PDIA5 Protein disulfide isomerase family A member 5 in Sus scrofa

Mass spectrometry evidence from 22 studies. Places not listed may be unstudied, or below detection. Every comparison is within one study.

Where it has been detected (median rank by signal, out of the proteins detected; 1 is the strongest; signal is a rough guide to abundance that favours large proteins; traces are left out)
- oocytes	no. 100 of 1700 (1 study)
- endometrium	no. 570 of 5100 (1 study)
- pituitary gland	no. 690 of 6400 (1 study)
- pancreas	no. 1000 of 6500 (2 studies, 850 to 1200)
- skeletal muscle	no. 730 of 3000 (1 study)
- granulosa cells	no. 1000 of 3700 (2 studies, 940 to 1100)
- airway leukocytes	no. 940 of 2400 (1 study)
- liver	no. 1200 of 3700 (2 studies, 1100 to 1300)
- longissimus dorsi muscle	no. 1400 of 5100 (1 study)
- kidney	no. 1100 of 3300 (1 study)
- left atrium	no. 1400 of 5200 (1 study)
- anterior pituitary cells	no. 1800 of 6400 (1 study)
- right atrium	no. 1700 of 5200 (1 study)
- duodenum	no. 1500 of 3500 (1 study)
- breast	no. 1200 of 2200 (1 study)
- right ventricle	no. 1900 of 5000 (1 study)
- lung	no. 1800 of 4200 (2 studies, 1600 to 2000)
- lung	no. 1900 of 4600 (1 study)
- stomach fundus	no. 1400 of 2400 (1 study)
- jejunum	no. 1700 of 3500 (1 study)
- cecum	no. 1800 of 3500 (1 study)
- left ventricle	no. 2200 of 5000 (1 study)
- lung lower lobe	no. 1800 of 3200 (1 study)
- ileum	no. 1800 of 3300 (1 study)
- pancreatic ductal organoids	no. 3000 of 8300 (1 study)
- lung upper lobe	no. 1800 of 2900 (1 study)
- distal colon	no. 2200 of 3200 (1 study)
- proximal colon	no. 2400 of 3500 (1 study)

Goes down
- backfat of Ningxiang barrow pigs | 240 days vs 60 days of age | 1.3x (n=3)